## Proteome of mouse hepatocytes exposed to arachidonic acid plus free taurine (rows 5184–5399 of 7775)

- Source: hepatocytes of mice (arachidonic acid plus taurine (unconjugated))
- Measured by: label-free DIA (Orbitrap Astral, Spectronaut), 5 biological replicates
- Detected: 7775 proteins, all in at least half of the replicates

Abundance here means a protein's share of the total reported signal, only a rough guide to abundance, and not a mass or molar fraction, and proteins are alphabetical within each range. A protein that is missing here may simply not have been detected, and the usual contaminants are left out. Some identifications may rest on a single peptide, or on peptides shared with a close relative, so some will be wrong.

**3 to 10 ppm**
Activator of basal transcription 1 (Abt1); AF4/FMR2 family member 4 (Aff4); Afamin (Afm); Expressed sequence AI182371 (AI182371); A-kinase anchor protein 13 (Akap13); Delta-1-pyrroline-5-carboxylate synthase (Aldh18a1); Aquaporin-11 (Aqp11); Sarcoplasmic/endoplasmic reticulum calcium ATPase regulator ARLN (Arln); Armadillo repeat-containing X-linked protein 3 (Armcx3); Arpin (Arpin); Phospholipid-transporting ATPase IF (Atp11b); UPF0696 protein C11orf68 homolog (Bles03); Bromodomain-containing protein 3 (Brd3); Bromodomain-containing protein 8 (Brd8); Splicing factor Cactin (Cactin); Calcium/calmodulin-dependent protein kinase type 1 (Camk1); Carnosine N-methyltransferase (Carnmt1); E3 ubiquitin-protein ligase Hakai (Cbll1); Cyclin-L1 (Ccnl1); CD151 antigen (Cd151); Cytidine and dCMP deaminase domain-containing protein 1 (Cdadc1); Cell division cycle protein 16 homolog (Cdc16); Cyclin-dependent kinase 13 (Cdk13); Cyclin-dependent kinase 6 (Cdk6); Choline/ethanolamine kinase (Chkb); Beta-chimaerin (Chn2).
Chromatin accessibility complex protein 1 (Chrac1); CDKN1A interacting zinc finger protein 1 (Ciz1); Creatine kinase B-type (Ckb); C-type lectin domain family 4 member G (Clec4g); CAP-Gly domain-containing linker protein 1 (Clip1); Coatomer subunit zeta-2 (Copz2); Coronin-1A (Coro1a); Cytochrome c oxidase assembly protein COX19 (Cox19); Carboxypeptidase N catalytic chain (Cpn1); Carboxypeptidase N subunit 2 (Cpn2); Cysteine and glycine-rich protein 1 (Csrp1); Cytoplasmic tRNA 2-thiolation protein 2 (Ctu2); CutA divalent cation tolerance homolog-like (Cutal); Cytochrome P450 2U1 (Cyp2u1); Probable ATP-dependent RNA helicase DDX52 (Ddx52); DnaJ homolog subfamily B member 14 (Dnajb14); tRNA-dihydrouridine(47) synthase [NAD(P)(+)]-like (Dus3l); Cytoplasmic dynein 1 light intermediate chain 2 (Dync1li2); Dynein light chain Tctex-type 3 (Dynlt3); ELL-associated factor 1 (Eaf1); Eukaryotic translation initiation factor 4E type 2 (Eif4e2); RNA polymerase II elongation factor ELL (Ell); ER membrane protein complex subunit 9 (Emc9); EPM2A-interacting protein 1 (Epm2aip1); Epsin-2 (Epn2); ERC protein 2 (Erc2).
Serine/threonine-protein kinase/endoribonuclease IRE1 (Ern1); Electron transfer flavoprotein beta subunit lysine methyltransferase (Etfbkmt); Exocyst complex component 6 (Exoc6); Ezrin (Ezr); FAS-associated factor 1 (Faf1); Fas apoptotic inhibitory molecule 1 (Faim); F-box/LRR-repeat protein 4 (Fbxl4); Folate receptor beta (Folr2); Gem (Nuclear organelle) associated protein 4 (Gemin4); Golgi to ER traffic protein 4 homolog (Get4); mRNA export factor GLE1 (Gle1); Glutaredoxin-2, mitochondrial (Glrx2); Glycosyltransferase 8 domain-containing protein 1 (Glt8d1); Glucocorticoid modulatory element-binding protein 1 (Gmeb1); Golgin subfamily A member 3 (Golga3); G-patch domain and KOW motifs-containing protein (Gpkow); Protein Aster-C (Gramd1c); Transcription initiation factor IIB (Gtf2b); General transcription factor IIF subunit 1 (Gtf2f1); General transcription factor IIH subunit 1 (Gtf2h1); General transcription factor IIH subunit 4 (Gtf2h4); Histone H3.2 (H3c2); Hepatocyte growth factor activator serine protease (Hgfac); Protein HGH1 homolog (Hgh1); High mobility group protein 20A (Hmg20a); Hepatocyte nuclear factor 1-alpha (Hnf1a).
BLOC-2 complex member HPS3 (Hps3); NF-kappa-B essential modulator (Ikbkg); Interleukin-1 receptor antagonist protein (Il1rn); Type II inositol 1,4,5-trisphosphate 5-phosphatase (Inpp5b); Importin-8 (Ipo8); Uncharacterized protein KIAA1671 (Kiaa1671); Protein KRI1 homolog (Kri1); Lecithin retinol acyltransferase (Lrat); Leucine-rich repeat-containing protein 41 (Lrrc41); Mitotic spindle assembly checkpoint protein MAD2A (Mad2l1); Transcription factor MafG (Mafg); Methyl-CpG-binding domain protein 1 (Mbd1); Chromatin modification-related protein MEAF6 (Meaf6); Mediator of RNA polymerase II transcription subunit 23 (Med23); Mediator of RNA polymerase II transcription subunit 4 (Med4); Hepatocyte growth factor receptor (Met); [F-actin]-monooxygenase MICAL2 (Mical2); Methionine-R-sulfoxide reductase B1 (Msrb1); Metallothionein-1 (Mt1); Myeloid differentiation primary response protein MyD88 (Myd88); Nuclear receptor corepressor 1 (Ncor1); Negative elongation factor E (Nelfe); Nuclear factor interleukin-3-regulated protein (Nfil3); Nischarin (Nisch); NF-kappa-B-repressing factor (Nkrf); Nuclear receptor subfamily 2 group F member 6 (Nr2f6).
ADP-ribose pyrophosphatase, mitochondrial (Nudt9); ADP-ribose glycohydrolase OARD1 (Oard1); Protein PBDC1 (Pbdc1); PDZ and LIM domain protein 7 (Pdlim7); Xaa-Pro dipeptidase (Pepd); Pleckstrin homology-like domain family A member 1 (Phlda1); Phosphatidylinositol 4-kinase type 2-beta (Pi4k2b); Serine/threonine-protein kinase N1 (Pkn1); Pleckstrin homology domain-containing family G member 3 (Plekhg3); Polyisoprenoid diphosphate/phosphate phosphohydrolase PLPP6 (Plpp6); Protein O-glucosyltransferase 2 (Poglut2); DNA-directed RNA polymerase I subunit RPA43 (Polr1f); Periostin (Postn); Peptidyl-prolyl cis-trans isomerase-like 4 (Ppil4); PR domain containing 2, with ZNF domain (Prdm2); Bone marrow proteoglycan (Prg2); Serine/threonine-protein kinase D2 (Prkd2); Phosphoribosyl pyrophosphate synthase-associated protein 2 (Prpsap2); Exopolyphosphatase PRUNE1 (Prune1); Phosphatidylinositol 3,4,5-trisphosphate 3-phosphatase and dual-specificity protein phosphatase PTEN (Pten); Prostaglandin F2 receptor negative regulator (Ptgfrn); Tyrosine-protein phosphatase non-receptor type 3 (Ptpn3); Receptor-type tyrosine-protein phosphatase C (Ptprc); Uncharacterized protein FLJ45252 homolog (Q6PIU9); Protein Njmu-R1 (Q9CYI0); Ras-related protein Rab-13 (Rab13).
RNA-binding protein 33 (Rbm33); E3 ubiquitin-protein ligase RNF128 (Rnf128); Retinitis pigmentosa 9 protein homolog (rp9); Remodeling and spacing factor 1 (Rsf1); Serum amyloid A-4 protein (Saa4); SAM and SH3 domain-containing protein 1 (Sash1); Selenoprotein K (Selenok); Signal-induced proliferation-associated 1-like protein 1 (Sipa1l1); Neutral amino acid transporter A (Slc1a4); Mitochondrial S-adenosylmethionine carrier protein (Slc25a26); Nucleotide sugar transporter SLC35D2 (Slc35d2); Sodium-coupled neutral amino acid transporter 7 (Slc38a7); Amino acid transporter heavy chain SLC3A1 (Slc3a1); Sodium bicarbonate cotransporter 3 (Slc4a7); Small leucine-rich protein 1 (Smlr1); Spastin (Spast); Serum response factor-binding protein 1 (Srfbp1); StAR-related lipid transfer protein 13 (Stard13); StAR-related lipid transfer protein 4 (Stard4); STING ER exit protein (Steep1); Serine/threonine-protein kinase 25 (Stk25); Serine/threonine-protein kinase 38-like (Stk38l); Sin3 histone deacetylase corepressor complex component SDS3 (Suds3); SURP and G-patch domain-containing protein 1 (Sugp1); Sushi domain-containing protein 2 (Susd2); Nesprin-2 (Syne2).
TATA-box binding protein associated factor 4 (Taf4); Transcription initiation factor TFIID subunit 7 (Taf7); TBC1 domain family member 8B (Tbc1d8b); TBC domain-containing protein kinase-like protein (Tbck); TATA-box-binding protein (Tbp); Tudor domain-containing protein 3 (Tdrd3); Translation machinery-associated protein 16 (Tma16); BOS complex subunit TMEM147 (Tmem147); Transmembrane protein 176B (Tmem176b); Transmembrane protein 242 (Tmem242); Transmembrane protein 65 (Tmem65); TOM1-like protein 2 (Tom1l2); EKC/KEOPS complex subunit Tprkb (Tprkb); Protein-tyrosine sulfotransferase 1 (Tpst1); Transmembrane phosphatase with tensin homology (Tpte); E3 ubiquitin-protein ligase TRIM32 (Trim32); Cdc42-interacting protein 4 (Trip10); Tumor protein p53-inducible protein 11 (Trp53i11); Tetratricopeptide repeat protein 39B (Ttc39b); Terminal uridylyltransferase 4 (Tut4); Twisted gastrulation protein homolog 1 (Twsg1); Protein unc-119 homolog B (Unc119b); Uroporphyrinogen-III synthase (Uros); Ubiquitin carboxyl-terminal hydrolase 16 (Usp16); UDP-glucuronic acid decarboxylase 1 (Uxs1); Vesicle transport through interaction with t-SNAREs homolog 1A (Vti1a).
WASH complex subunit 3 (Washc3); DNA repair protein complementing XP-C cells homolog (Xpc); YTH domain-containing family protein 2 (Ythdf2); Z-DNA-binding protein 1 (Zbp1); Palmitoyltransferase ZDHHC13 (Zdhhc13); AN1-type zinc finger protein 2B (Zfand2b); Zinc finger X-chromosomal protein (Zfx); Zinc finger CCCH-type with G patch domain-containing protein (Zgpat); Zinc finger MIZ domain-containing protein 1 (Zmiz1); Zinc finger, MYND-type containing 8 (Zmynd8); Zinc finger protein 800 (Znf800).

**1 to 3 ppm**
ATP-binding cassette sub-family C member 4 (Abcc4); Arachidonate 5-lipoxygenase-activating protein (Alox5ap); Autophagy protein 5 (Atg5); BRCA1-associated protein (Brap); Coagulation factor XIII B chain (F13b); F-box/WD repeat-containing protein 11 (Fbxw11); Formin-binding protein 4 (Fnbp4); Furin (Furin); Insulin-like growth factor 2 mRNA-binding protein 3 (Igf2bp3); Interleukin-6 receptor subunit beta (Il6st); Maltase-glucoamylase (Mgam); Molybdopterin synthase catalytic subunit (Mocs2); M-phase phosphoprotein 6 (Mphosph6); Protein-L-isoaspartate O-methyltransferase domain-containing protein 2 (Pcmtd2); PDCD10 and GCKIII kinases-associated protein 1 (Pgcka1); Vitamin K-dependent protein S (Pros1); Receptor-type tyrosine-protein phosphatase F (Ptprf); Secretory carrier-associated membrane protein 2 (Scamp2); Neutral amino acid transporter 9 (Slc38a9); tRNA (guanine(6)-N(2))-methyltransferase THUMP3 (Thumpd3); Tetratricopeptide repeat protein 9C (Ttc9c); Zinc finger and BTB domain-containing protein 7A (Zbtb7a); Zinc finger CCHC domain-containing protein 10 (Zcchc10).